Title: Sus scrofa OTU deubiquitinase 7B (OTUD7B)

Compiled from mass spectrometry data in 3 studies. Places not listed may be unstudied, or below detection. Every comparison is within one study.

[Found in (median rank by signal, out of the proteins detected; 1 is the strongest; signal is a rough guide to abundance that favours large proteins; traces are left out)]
jejunum; #2200 of 3500 (1 study)
left atrium; #3100 of 5200 (1 study)
left ventricle; #3000 of 5000 (1 study)
right ventricle; #3100 of 5000 (1 study)
right atrium; #3500 of 5200 (1 study)
pancreatic ductal organoids; #5200 of 8300 (1 study)